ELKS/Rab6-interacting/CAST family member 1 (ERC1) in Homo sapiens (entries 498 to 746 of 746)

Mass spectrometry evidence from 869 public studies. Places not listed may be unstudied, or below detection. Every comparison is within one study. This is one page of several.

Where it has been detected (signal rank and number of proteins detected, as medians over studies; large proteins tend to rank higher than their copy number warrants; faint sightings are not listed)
- HPAF-II cells	rank 3200 of 4900 (1 study)
- BT40 cells	rank 3100 of 4600 (1 study)
- pancreatic stroma	rank 3300 of 5300 (1 study)
- Kasumi-1 cells	rank 3500 of 5900 (1 study)
- perirhinal cortex	rank 3200 of 4900 (1 study)
- liver metastasis	rank 3900 of 7000 (1 study)
- Jurkat cells	rank 4000 of 7500 (8 studies, middle half 3500 to 4600)
- peripheral blood mononuclear cells	rank 3700 of 6300 (3 studies, 2200 to 4100)
- breast	rank 3800 of 6600 (2 studies, 2600 to 5000)
- anterior lens capsule	rank 3500 of 5500 (1 study)
- colorectal adenoma	rank 3800 of 6300 (2 studies, 3600 to 3900)
- lymphoma cell lines	rank 4600 of 9100 (1 study)
- mobilized peripheral blood CD34+ cells	rank 4400 of 8300 (1 study)
- transplanted colon organoids	rank 3900 of 6700 (1 study)
- telencephalic organoids	rank 3700 of 5900 (1 study)
- KM12C cells	rank 4000 of 6800 (1 study)
- BE(2)-C cells	rank 4200 of 7400 (1 study)
- THP-1 cells	rank 3800 of 6300 (4 studies, 1900 to 4200)
- SEM cells	rank 4400 of 8100 (1 study)
- colon cancer cells	rank 3800 of 6100 (1 study)
- microglia	rank 4200 of 7200 (1 study)
- brain organoids (Homo sapiens with Oropouche virus)	rank 3600 of 5200 (1 study)
- iPSC-derived macrophages	rank 4200 of 7200 (2 studies, 3200 to 5200)
- HEL cells	rank 3700 of 5500 (1 study)
- HEK293 Flp-In cells	rank 4600 of 8400 (1 study)
- KM12SM cells	rank 4100 of 6700 (1 study)
- colon organoids	rank 4300 of 7500 (1 study)
- organotypic epidermis	rank 4100 of 6700 (1 study)
- KG-1 cells	rank 3900 of 6000 (1 study)
- A549-ACE2 cells (Homo sapiens with Severe acute respiratory syndrome-related coronavirus)	rank 3800 of 5700 (1 study)
- leukemic stem/progenitor cells	rank 4500 of 7800 (1 study)
- MV4-11 cells	rank 3900 of 6000 (5 studies, 2700 to 4400)
- MelJuSo cells	rank 4200 of 6700 (1 study)
- EOL-1 cells	rank 3900 of 5900 (1 study)
- skin tumor	rank 4100 of 6500 (1 study)
- colon goblet cells	rank 4200 of 6800 (1 study)
- MEG-01 cells	rank 4400 of 7300 (2 studies, 4100 to 4700)
- HL-60 cells	rank 4000 of 5900 (1 study)
- IMR-90 cells	rank 4500 of 7500 (1 study)
- HMy2.C1R cells	rank 4600 of 7700 (1 study)
- OCI-AML2 cells	rank 4100 of 6100 (1 study)
- patient-derived tumoroids	rank 4400 of 6600 (1 study)
- white matter	rank 4500 of 6900 (1 study)
- H460 cells	rank 4500 of 6500 (1 study)
- glioma stem cells	rank 5400 of 8500 (2 studies, 4100 to 6800)
- NCI-H660 cells	rank 6200 of 9500 (1 study)

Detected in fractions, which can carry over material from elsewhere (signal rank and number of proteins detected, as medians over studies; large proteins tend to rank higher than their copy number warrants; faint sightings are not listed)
- fibroblasts, organelles (Homo sapiens with Murine respirovirus)	rank 300 of 6700 (1 study)
- fibroblasts, organelles	rank 360 of 6700 (1 study)
- fibroblasts, cytosol	rank 580 of 6100 (1 study)
- cerebral cortex, sarkosyl-insoluble fraction	rank 320 of 1800 (1 study)
- HBEC34-KT cells, culture medium	rank 540 of 5000 (1 study)
- aorta, heparin cation exchange peak	rank 340 of 1900 (1 study)
- U2OS cells, microtubule-enriched residue	rank 430 of 2800 (1 study)
- blood plasma, depleted of abundant proteins	rank 500 of 3500 (2 studies, 420 to 580)
- fibroblasts, nucleus (Homo sapiens with Murine respirovirus)	rank 780 of 6600 (1 study)
- keratinocytes, integrin adhesion complexes	rank 370 of 1500 (1 study)
- fibroblasts, cytosol (Homo sapiens with Murine respirovirus)	rank 760 of 5900 (1 study)
- fibroblasts, nucleus	rank 860 of 6600 (1 study)
- cerebral cortex, microvessels	rank 940 of 6100 (1 study)
- Huh7 cells, cytoplasm	rank 1000 of 5700 (1 study)
- iPSC-derived motor neurons, synaptosomes	rank 830 of 3300 (1 study)
- RPE1 cells, chromatin	rank 1000 of 4600 (1 study)
- fetal cortex cerebroids, cellular CHAPS-soluble fraction	rank 810 of 2700 (1 study)
- cancer-associated fibroblasts, culture medium	rank 1000 of 4100 (1 study)
- colorectal cancer cell lines, culture medium	rank 1100 of 4100 (1 study)
- lung cancer cell lines, culture medium	rank 1100 of 4100 (1 study)
- pancreatic cancer cell lines, culture medium	rank 1100 of 4100 (1 study)
- Huh7 cells, nucleus	rank 1200 of 4200 (1 study)
- A549 cells, early endosomes (Homo sapiens with Influenza A virus)	rank 1600 of 7400 (1 study)
- engineered vascular tissue, ECM-enriched extract (guanidine)	rank 1800 of 7800 (1 study)
- glioblastoma cells, mitochondria-associated membranes	rank 1800 of 7500 (1 study)
- foreskin fibroblasts, cytoplasm	rank 1600 of 5900 (1 study)
- naive pluripotent stem cells, chromatin	rank 1600 of 5600 (1 study)
- A549 cells, late endosomes (Homo sapiens with Influenza A virus)	rank 1900 of 7200 (1 study)
- engineered vascular tissue, soluble extract	rank 2200 of 8100 (1 study)

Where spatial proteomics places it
- cytosol	NCI-H2009 cells, SGBS adipocytes, SGBS preadipocytes

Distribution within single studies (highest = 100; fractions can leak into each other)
- HCC1937 cells 100, BT-549 cells 66, HCC1187 cells 64, HCC70 cells 59, down to LCC2 cells 37
- HCC38 cells 100, BT-20 cells 95, HCC1143 cells 74, SUM149PT cells 73, down to MCF7 cells 47
- HCC1937 cells 100, SUM185PE cells 36, HCC1599 cells 31, MDA-MB-453 cells 30, down to HCC2157 cells 16
- cortical neurons 100, neural progenitor cells 11
- foreskin fibroblasts 100, embryoid bodies 52, induced pluripotent stem cells 46
- PL-21 cells 100, HEL92.1.7 cells 96, SET-2 cells 93, ME-1 cells 85, down to HL-60 cells 11
- SK-MEL-1 cells 100, A375 cells 39, RPMI-7951 cells 38, G-361 cells 35, down to SK-MEL-3 cells 16
- TT cells 100, COR-L24 cells 74, KYSE-270 cells 72, SU.86.86 cells 29
- SK-N-AS cells 100, CAL-33 cells 67, HEK293T cells 48, Jurkat cells 27
- U2OS cells 100, RPE1 cells 85, HCT116 cells 55, HEK293T cells 52
- HLE cells 100, HLF cells 92, SNU-387 cells 66, PLC/PRF/5 cells 54, down to SNU-182 cells 20
- LPS141 cells 100, SK-MEL-2 cells 63, BLM cells 57, SK-MEL-147 cells 54, down to K562 cells 13
- MIA PaCa-2 cells 100, SW1990 cells 68, PANC-1 cells 60, Panc 10.05 cells 38, down to HPAC cells 24
- NCI-H23 cells culture medium 100, NCI-H1437 cells culture medium 46, NCI-H1975 cells culture medium 32
- CaOV3 cells 100, NIH:OVCAR-3 cells 77, KURAMOCHI cells 75, A2780 cells 58, down to ES-2 cells 49
- fractions of HEK293T cells: whole 100, microsomes 68, REEP5-positive ER membrane vesicles 49
- fractions of aorta: heparin cation exchange peak 100, anion exchange late peak 25, whole extract 6

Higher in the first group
- human ASC/TERT1 adipose-derived mesenchymal stem cells carrying an empty vector; osteogenic induction for 14 days vs growth medium (day 0), mock control cells: 1.6x (n=3)
- human ASC/TERT1 adipose-derived mesenchymal stem cells carrying a control shRNA vector; osteogenic induction for 14 days vs growth medium (day 0), control shRNA cells: 1.7x (n=3)
- human cerebral organoids derived from stem cells; day 120 vs day 0 of differentiation: 1.8x (n=4)
- cortical neurons differentiated from human induced pluripotent stem cells vs neural progenitor cells differentiated from human induced pluripotent stem cells; neurons vs neural progenitor cells: 9.2x (n=6)
- 10-week cortical organoids differentiated from human induced pluripotent stem cells vs human induced pluripotent stem cells (UCLiOO017-A-1 line); cortical organoids (IDMA medium) vs undifferentiated iPSCs: 3x (n=3)
- 10-week cortical organoids differentiated from human induced pluripotent stem cells vs human induced pluripotent stem cells (UCLiOO017-A-1 line); cortical organoids (BrainPhys medium) vs undifferentiated iPSCs: 1.8x (n=3)
- human neural stem cells differentiated in culture for 14 days vs human neural stem cells in culture; 14 days of differentiation (PBS) vs undifferentiated: 2.1x (n=3)
- patient-derived GNS166 glioma stem cells cultured as adherent neural stem cell cultures; 5 µM FRB44 vs untreated: 2x (n=4)
- patient-derived GNS166 glioma stem cells cultured as adherent neural stem cell cultures; 5 µM FRB56 vs untreated: 2x (n=4)
- human HEK293T cells; POMGNT1 knockout vs wild type: 2x (n=5)
- induced hepatocytes differentiated from human iPSCs in culture vs human induced pluripotent stem cells; induced hepatocytes vs iPSCs, both control: 1.5x (n=5)
- human hiPSC-derived Ngn2-induced neurons vs human hiPSCs; Ngn2-induced neurons (18 days) vs hiPSCs: 4.1x (n=2)
- H9 human embryonic stem cells differentiating into induced neurons by NGN2 induction; day 10 vs day 0 of neuronal differentiation: 1.4x (n=2)
- H9 human embryonic stem cells differentiating into induced neurons by NGN2 induction; day 12 vs day 0 of neuronal differentiation: 1.4x (n=2)
- human iPSC-derived NGN2-induced glial-free excitatory neurons (igNeurons) differentiated from iPSCs; 9 days of differentiation vs undifferentiated iPSCs: 3.8x (n=3)
- human iPSC-derived NGN2-induced glial-free excitatory neurons (igNeurons) differentiated from iPSCs; day 15 vs day 9 of differentiation: 1.7x (n=3)
- human iPSC-derived NGN2-induced glial-free excitatory neurons (igNeurons) differentiated from iPSCs; day 40 neurons vs undifferentiated iPSCs: 9x (n=3)
- human iPSC-derived cells carrying doxycycline-inducible NGN2, cultured feeder-free; day 14 of neuronal induction vs undifferentiated iPSCs: 2.1x (n=3)
- human KOLF2.1J iPSCs differentiated into neurons in culture; day 10 of neuronal differentiation vs undifferentiated iPSCs: 1.9x (n=5)
- human KOLF2.1J iPSCs differentiated into neurons in culture; day 14 of neuronal differentiation vs undifferentiated iPSCs: 2.8x (n=5)
- human KOLF2.1J iPSCs differentiated into neurons in culture; day 21 of neuronal differentiation vs undifferentiated iPSCs: 3.9x (n=5)
- human KOLF2.1J iPSCs differentiated into neurons in culture; day 28 of neuronal differentiation vs undifferentiated iPSCs: 4.4x (n=5)
- human Ff-I01 iPSCs differentiated into hepatocyte-like cells in 2D culture; day 4 of differentiation vs day 0 iPSCs: 1.3x (n=2)
- human LUHMES cells differentiated towards neurons in culture; day 15 of differentiation vs day 0, wild type: 4.3x (n=3)
- human MCF10A cells; TGF-β1 (10 days) vs untreated: 1.3x (n=2)
- human iPSC-derived patterned motor neurons; differentiation time point 10 vs time point 1: 2.4x (n=2)
- neural progenitor cells differentiated from human induced pluripotent stem cells vs human induced pluripotent stem cells; neural progenitor cells vs pluripotent stem cells: quantified only in NPC (n=6)
- human PaTu-8902 pancreatic cancer cells; 5 uM brequinar (7 days) vs DMSO: 1.8x (n=3)
- human ReNcell neural stem cells differentiated into neurons; day 3 vs day 0 of neuronal induction, 2D culture: 1.3x (n=2)
- human ReNcell neural stem cells differentiated into neurons; day 8 vs day 0 of neuronal induction, 2D culture: 1.4x (n=2)
- human ReNcell neural stem cells differentiated into neurons; day 18 vs day 0 of neuronal induction, 2D culture: 1.4x (n=2)
- human SH-SY5Y neuroblastoma cells; differentiated vs undifferentiated, wild type: 1.5x (n=3)
- human SUM159 breast cancer cells; MZ1-resistant vs parental: 1.6x (n=4)
- formalin-fixed paraffin-embedded testis biopsies from men with azoospermia; Sertoli cell only syndrome vs obstructive azoospermia with normal spermatogenesis: 5.7x (n=9)
- tissue-engineered human veins; reconditioning with whole blood vs decellularized: 1.3x (n=15)

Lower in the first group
- human 22Rv1 prostate cancer cells vs human RWPE-1 benign prostate epithelial cells; 22Rv1 prostate cancer cells vs benign RWPE-1 cells, both in MEM: 2.3x (n=3)
- primary B cells isolated from human peripheral blood and cultured; EBV infection (28 days) vs uninfected: 2x (n=3)
- human bone marrow-derived mesenchymal stromal cells expanded in culture; adipogenic differentiation (14 days) vs undifferentiated: 2.1x (n=5)
- human neocortex-derived neuroepithelial stem cell cultures; 120 days of differentiation vs undifferentiated stem cells: 1.6x (n=2)
- adipocytes differentiated in culture from stromal vascular fraction cells of human subcutaneous adipose tissue; rosiglitazone vs solvent control: 1.6x (n=7)
- human HEK293T cells; MG132 vs DMSO in cysteine-free medium: 1.7x (n=4)
- human Huh7.5 hepatoma cells transduced with lentivirus; dengue virus 2 infection vs mock, in empty-vector control cells: 1.9x (n=5)
- human induced pluripotent stem cells 201B7 vs human dermal fibroblasts HDF1388 in culture; iPSC 201B7 vs parental dermal fibroblasts: 1.6x (n=3)
- small extracellular vesicles from the supernatant of human iPSC-derived astrocytes; TNFα and IL-1β stimulation (14 days) vs unstimulated: 1.6x (n=5)
- human iPSC-derived (KOLF2.1J) neurons differentiated for 21 days; HSV-1 (MOI 0.1, 5 days) vs mock infection: 1.6x (n=3)
- human iPSC-derived (KOLF2.1J) neurons differentiated for 21 days; HSV-1 (MOI 1, 5 days) vs mock infection: 1.7x (n=3)
- human Ff-I01 iPSCs differentiated into hepatocyte-like cells in 2D culture; day 7 of differentiation vs day 0 iPSCs: 1.5x (n=3)
- human K029A melanoma cells; chronic BRAF-inhibitor resistant vs parental, both DMSO-treated: 2.3x (n=3)
- fresh-frozen tumour tissue from patients with liver or bile duct cancers; hepatocellular carcinoma vs intrahepatic cholangiocarcinoma on normal liver: 4.1x (n=6)
- liver tissue of hepatocellular carcinoma patients; hepatocellular carcinoma tumor vs matched adjacent non-tumor tissue: 2x (n=8)
- human LM3 hepatocellular carcinoma cells; MALAT1 knockdown vs negative control: 1.6x (n=3)
- human LNCaP prostate cancer cells vs human RWPE-1 benign prostate epithelial cells; LNCaP prostate cancer cells vs benign RWPE-1 cells, both in MEM: 2.5x (n=3)
- pancreatic cells differentiated in vitro from human embryonic stem cell line HUES8; day 59 duct-like organoids vs day 13 pancreatic progenitors: 1.3x (n=3)
- human PC3 prostate cancer cells vs human RWPE-1 benign prostate epithelial cells; PC3 prostate cancer cells vs benign RWPE-1 cells, both in MEM: 1.6x (n=3)
- human ReNcell neural stem cells differentiated into neurons; day 18 vs day 0 of neuronal induction, 3D culture: 1.3x (n=2)
- chromatin fraction of human U2OS cells; H2O2 (60 min) vs untreated: 1.5x (n=4)
- human WaGa Merkel cell carcinoma cells; TA shRNA knockdown vs wild type (10 days): 1.7x (n=3)

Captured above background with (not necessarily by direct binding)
- anti-p62 immunoprecipitates from human A549 cells vs IgG control immunoprecipitates from human A549 cells; p62 pull-down vs IgG control, untreated cells: 68x (n=4)
- pull-downs with NeutrAvidin beads from lysates of human bone marrow stromal cells; sHA1 pull-down vs biotin alone: quantified only in sHA1 (n=5)
- pull-downs with NeutrAvidin beads from lysates of human bone marrow stromal cells; 6psHA pull-down vs biotin alone: quantified only in 6psHA (n=5)
- pull-downs with NeutrAvidin beads from lysates of human bone marrow stromal cells; ppsHA pull-down vs biotin alone: quantified only in ppsHA (n=5)
- pull-downs with NeutrAvidin beads from lysates of human bone marrow stromal cells; heparin pull-down vs biotin alone: quantified only in heparin (n=5)
- human cells expressing BirA-FLAG fusion proteins, biotin-labelled proteins; EIF4A2-BirA-FLAG BioID vs empty BirA-FLAG BioID: 4x (n=2)
- human cells expressing BirA-FLAG fusion proteins, biotin-labelled proteins; EIF4A2-BirA-FLAG BioID vs EGFP-BirA-FLAG BioID: 5.2x (n=2)
- BioID streptavidin pull-downs of BirA*-GR from human Flp-In T-REx 293 cells vs streptavidin pull-downs of BirA* control from human Flp-In T-REx 293 cells; BirA*-GR pull-down vs BirA* alone, both vehicle-treated: 8.9x (n=2)
- anti-FLAG pull-downs from human HEK Flp-In T-REx 293 cells; C-terminally FLAG-HA-tagged FAM98B pull-down vs parental cells without construct: 2.2x (n=3)
- anti-HA pull-downs from human HEK293 cells; CPOX-HA pull-down vs mock: quantified only in CPOX-HA (n=4)
- streptavidin pull-downs from human HEK293T cells transiently expressing BirA* fusion proteins; BirA*-LSD1 pull-down vs BirA*-NLS: 49x (n=3)
- streptavidin pull-downs from human HEK293T cells transiently expressing BirA* fusion proteins; HDAC1-BirA* pull-down vs BirA*-NLS: 26x (n=3)
- streptavidin pull-downs from human HEK293T cells transiently expressing BirA* fusion proteins; BirA*-CoREST1 pull-down vs BirA*-NLS: 18x (n=3)
- streptavidin pull-downs from human HEK293T cells transiently expressing BirA* fusion proteins; BirA*-PHF21A pull-down vs BirA*-NLS: 25x (n=3)
- anti-FLAG pull-downs from mitochondria of human HEK293T Flp-In T-REx cells; GTPBP5::FLAG pull-down vs control HEK293T FLAG pull-down: quantified only in GTPBP5::FLAG bait (n=2)
- streptavidin pull-downs from human HEK293T (Flp-In T-REx 293) cells with tetracycline-induced expression of the biotin ligase BirA*, grown with biotin; PSMC2-BirA* pull-down vs BirA* alone: 5.1x (n=4)
- streptavidin pull-downs of biotinylated proteins from human HEK293T cells; APEX2-HspB2 with equimolar HspB3 vs APEX2-NLS control: 3.5x (n=2)
- BioID streptavidin pull-downs from human HEK293T cells; TRMT112-BirA* pull-down vs eGFP-BirA*: 3.6x (n=5)
- BioID1 streptavidin pull-downs from human HEK293T cells; BioID1-LRRK2 pull-down vs BioID1 tag alone: 4x (n=8)
- streptavidin BioID pull-downs from human LX-2 hepatic stellate cells; BirA-YAP pull-down vs BirA empty: 3x (n=3)
- streptavidin BioID pull-downs from human LX-2 hepatic stellate cells; BirA-TAZ pull-down vs BirA empty: 4.4x (n=3)
- streptavidin pull-downs from human NB4 promyelocytic leukemia cells differentiated with ATRA for 7 days; BirA-KINDLIN3 vs wild type, both with biotin: quantified only in BirA-KINDLIN3 + biotin (n=3)
- streptavidin pull-downs of biotinylated proteins from human RPE1 cells stably expressing mCherry-p62; miniTurbo-mCherry-p62 proximity labelling vs mCherry-p62 without miniTurbo: 2.2x (n=4)

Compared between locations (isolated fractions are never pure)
- guanidine-HCl extracts of thoracic aortic aneurysm tissue from patients; anion exchange late peak vs protein extract: 3.9x higher (n=4)
- guanidine-HCl extracts of thoracic aortic aneurysm tissue from patients; heparin cation exchange peak vs protein extract: 11x higher (n=4)
- Homo sapiens CD4+ T cells; nucleus vs cytosol, resting cells: 2.9x lower (n=3)
- Homo sapiens CD4+ T cells; membrane/organelle fraction vs cytosol, resting cells: 2.3x lower (n=3)
- microdissected layers of human developing neocortex; cortical plate vs ventricular zone: 3.1x higher (n=4, technical repeats)
- Homo sapiens; fibroblasts vs iPSCs: 2.2x higher (n=3)
- Homo sapiens; foreskin fibroblasts vs H9 embryonic stem cells: 1.5x higher (n=3)
- Homo sapiens; foreskin fibroblasts vs HS980 embryonic stem cells: 1.5x higher (n=3)
- Homo sapiens HEK293F cells; nuclear fraction vs cytoplasmic fraction: 1.6x higher (n=4)
- human HEK293T cells expressing cleavable epitope-tagged REEP5; microsomes vs cell lysate: 1.6x lower (n=3)
- human HEK293T cells expressing cleavable epitope-tagged SEC61b; microsomes vs cell lysate: 1.6x lower (n=3)
- Homo sapiens; HLE cells vs PH5CH hepatocytes: 2.5x higher (n=3)
- Homo sapiens iPSC-derived cortical neurons; neurites vs somata, wild-type ZNF804A: 2.2x higher (n=5)
- Homo sapiens; KURAMOCHI vs OVSAHO cells: 1.5x higher (n=6)
- sorted cells of the IDH1-mutant astrocytoma-derived line LGG275 after growth factor withdrawal; CD44-negative GLAST-negative oligodendrocyte-like cells vs CD44-positive GLAST-positive astrocyte-like cells: 1.6x lower (n=3)
- Homo sapiens; hSYN1::dTomato+ neurons vs SOX2::EGFP+ progenitors at day 60: 1.5x higher (n=3)
- Homo sapiens; hSYN1::dTomato+ neurons vs SOX2::EGFP+ progenitors at day 90: 1.4x higher (n=3)
- Homo sapiens; hSYN1::dTomato+ neurons vs SOX2::EGFP+ progenitors at day 120: 1.5x higher (n=3)
- Homo sapiens; RKO cells vs iPSCs: 1.6x lower (n=3)
- Homo sapiens; skull vs vertebra: 1.6x higher (n=15)
- human SW480 colorectal cancer cells; small extracellular vesicles vs cell lysate: quantified only in SW480 sEV (n=3)
- Homo sapiens trophectoderm stem cells; extracellular vesicles vs whole cell lysate: 1.7x lower (n=6)

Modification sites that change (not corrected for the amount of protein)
- S109 phosphorylation (Q8IUD2): human DLD-1 cells; 10% serum (10 min) vs untreated: 170x lower (n=4)
- S14 phosphorylation (Q8IUD2): washed blood platelets from healthy adult volunteers; CRP-XL (10 µg/ml, 5 min) vs resting: 4.9x lower (n=5)
- S14 phosphorylation (Q8IUD2): differentiated human SGBS adipocytes at day 12; 2 µM rosiglitazone vs solvent control: 1.9x lower (n=4)
- S17 phosphorylation (Q8IUD2): human BL-2 Burkitt lymphoma cells; 30 min anti-IgM stimulation vs unstimulated, both with DMSO solvent: 1.7x lower (n=2)
- S17 phosphorylation (Q8IUD2): human cardiac myocytes (HCM) in culture; 10% serum (10 min) vs untreated: 55x lower (n=4)
- S17 phosphorylation (Q8IUD2): human HaCaT cells; 10% serum (10 min) vs untreated: 5.3x lower (n=4)
- S17 phosphorylation (Q8IUD2): human HEK293 cells; 14H SGK inhibitor vs DMSO, both with IGF1: 2.1x lower (n=3)
- S17 phosphorylation (Q8IUD2): human foreskin fibroblast HFF-1 cells; monkeypox virus infection (24 h) vs mock: 1.9x lower (n=5)
- S17 phosphorylation (Q8IUD2): human retinal pigment epithelial cells; USP7 inhibitor (4 h) vs untreated: 1.7x higher (n=2)
- S17 phosphorylation (Q8IUD2): human retinal pigment epithelial cells; okadaic acid vs untreated: 1.8x higher (n=3)
- S17 phosphorylation (Q8IUD2): differentiated human SGBS adipocytes at day 12; 2 µM rosiglitazone vs solvent control: 2.4x lower (n=4)
- S191 phosphorylation (Q8IUD2): human MCF7 breast cancer cells; tamoxifen-resistant (TAMR) vs parental, both serum-starved and unstimulated: 3.4x lower (n=3)
- S191 phosphorylation (Q8IUD2): human PANC-1 pancreatic carcinoma cells; vvDD-IL2 vaccinia virus infection vs mock: 1.6x lower (n=4)
- S191 phosphorylation (Q8IUD2): human RPE-1 retinal pigment epithelial cells; DYRK1A(WT)-SFB overexpression vs parental: 1.6x lower (n=4)
- S191 phosphorylation (Q8IUD2): human RPE-1 retinal pigment epithelial cells; kinase-dead DYRK1A(K188R)-SFB vs wild-type DYRK1A-SFB overexpression: 2.2x higher (n=4)
- S21 phosphorylation (Q8IUD2): human BL-2 Burkitt lymphoma cells; 30 min anti-IgM stimulation vs unstimulated, both with DMSO solvent: 1.8x lower (n=2)
- S21 phosphorylation (Q8IUD2): washed blood platelets from healthy adult volunteers; CRP-XL (10 µg/ml, 5 min) vs resting: 4.5x lower (n=5)
- S21 phosphorylation (Q8IUD2): human HCT116 cells; Salmonella infection (30 min) vs uninfected: 2x lower (n=3)
- S21 phosphorylation (Q8IUD2): human HEK293 cells; 14H SGK inhibitor vs DMSO, both with IGF1: 2x lower (n=3)
- S21 phosphorylation (Q8IUD2): human foreskin fibroblast HFF-1 cells; monkeypox virus infection (24 h) vs mock: 1.8x lower (n=5)
- S21 phosphorylation (Q8IUD2): human MIA PaCa-2 cells; 10% serum (10 min) vs untreated: 1.7x lower (n=4)
- S21 phosphorylation (Q8IUD2): human ML-1 cells; 10% serum (10 min) vs untreated: 1.6x lower (n=4)
- S21 phosphorylation (Q8IUD2): human OVCAR5 ovarian cancer cells; cisplatin for 24 h vs untreated, V5 control cells: 2.9x higher (n=4)
- S21 phosphorylation (Q8IUD2): human OVCAR5 ovarian cancer cells; cisplatin for 24 h vs untreated, V5-CT45 cells: 3.6x higher (n=4)
- S21 phosphorylation (Q8IUD2): human retinal pigment epithelial cells; okadaic acid vs untreated: 1.6x higher (n=3)
- S21 phosphorylation (Q8IUD2): human RPE-1 retinal pigment epithelial cells; DYRK1A(WT)-SFB overexpression vs parental: 1.6x lower (n=4)
- S21 phosphorylation (Q8IUD2): human RPE-1 retinal pigment epithelial cells; kinase-dead DYRK1A(K188R)-SFB vs wild-type DYRK1A-SFB overexpression: 1.7x higher (n=4)
- S21 phosphorylation (Q8IUD2): differentiated human SGBS adipocytes at day 12; 2 µM rosiglitazone vs solvent control: 2.2x lower (n=4)
- S37 phosphorylation (Q8IUD2): human D425 medulloblastoma cells; bFGF (50 ng/ml, 5 min) vs PBS, both with DMSO pretreatment: 1.4x higher (n=3)
- S37 phosphorylation (Q8IUD2): human D425 medulloblastoma cells; bFGF (50 ng/ml, 5 min) vs PBS, both with Prostetin pretreatment: 1.4x higher (n=3)
- S37 phosphorylation (Q8IUD2): human Jurkat T cells; activation for 6 h vs unstimulated: 2.2x lower (n=3)
- S37 phosphorylation (Q8IUD2): human OVCAR5 ovarian cancer cells; cisplatin for 24 h vs untreated, V5-CT45 cells: 1.6x higher (n=4)
- S37 phosphorylation (Q8IUD2): human retinal pigment epithelial cells; USP7 inhibitor (2 h) vs untreated: 1.7x higher (n=3)
- S37 phosphorylation (Q8IUD2): human retinal pigment epithelial cells; USP7 inhibitor (4 h) vs untreated: 1.4x higher (n=2)
- S37 phosphorylation (Q8IUD2): human RPE1 epithelial cells; DYRK1B-SFB overexpression (doxycycline, 36 h) vs DYRK1B control line: 1.6x higher (n=2)
- S37 phosphorylation (Q8IUD2): human SW-480 colorectal adenocarcinoma cells; LB-100 (4 µM, 12 h) vs untreated: 1.8x higher (n=4)
- S41 phosphorylation (Q8IUD2): human RPE1 epithelial cells; DYRK1B-SFB overexpression (doxycycline, 36 h) vs DYRK1B control line: 1.6x higher (n=2)
- S41 phosphorylation (Q8IUD2): human RPE-1 retinal pigment epithelial cells; kinase-dead DYRK1A(K188R)-SFB vs wild-type DYRK1A-SFB overexpression: 1.4x higher (n=4)
- S55 phosphorylation (Q8IUD2): human cardiac myocytes (HCM) in culture; 10% serum (10 min) vs untreated: 41x lower (n=4)
- S7 phosphorylation (Q8IUD2): human HEK293 cells; 14H SGK inhibitor vs DMSO, both with IGF1: 1.4x lower (n=3)
- S730 phosphorylation (Q8IUD2): human RPE-1 retinal pigment epithelial cells; DYRK1A(WT)-SFB overexpression vs parental: 3.3x higher (n=4)
- S730 phosphorylation (Q8IUD2): human RPE-1 retinal pigment epithelial cells; kinase-dead DYRK1A(K188R)-SFB vs wild-type DYRK1A-SFB overexpression: 3.7x lower (n=4)
- S807 phosphorylation (Q8IUD2): human BL-2 Burkitt lymphoma cells; 30 min anti-IgM stimulation vs unstimulated, both with DMSO solvent: 2.1x higher (n=2)
- S807 phosphorylation (Q8IUD2): human cardiac myocytes (HCM) in culture; 10% serum (10 min) vs untreated: 13x higher (n=4)
- S807 phosphorylation (Q8IUD2): human liver cancer cells; PIM3 overexpression vs control: 1.6x lower (n=3)
- T1046 phosphorylation (Q8IUD2): washed blood platelets from healthy adult volunteers; CRP-XL (10 µg/ml, 5 min) vs resting: 1.4x higher (n=5)
- T1046 phosphorylation (Q8IUD2): human MIA PaCa-2 pancreatic cancer cells; MRTX1257 (24 h) vs DMSO: 1.4x higher (n=4)
- T1046 phosphorylation (Q8IUD2): human retinal pigment epithelial cells; USP7 inhibitor (2 h) vs untreated: 2.6x higher (n=3)
- T1046 phosphorylation (Q8IUD2): human retinal pigment epithelial cells; USP7 inhibitor (4 h) vs untreated: 4x higher (n=2)
- T1046 phosphorylation (Q8IUD2): human retinal pigment epithelial cells; okadaic acid vs untreated: 2.1x higher (n=3)
- T188 phosphorylation (Q8IUD2): human RPE-1 retinal pigment epithelial cells; DYRK1A(WT)-SFB overexpression vs parental: 1.5x lower (n=4)
- T188 phosphorylation (Q8IUD2): human RPE-1 retinal pigment epithelial cells; kinase-dead DYRK1A(K188R)-SFB vs wild-type DYRK1A-SFB overexpression: 2.2x higher (n=4)
- T38 phosphorylation (Q8IUD2): human retinal pigment epithelial cells; USP7 inhibitor (2 h) vs untreated: 1.6x higher (n=3)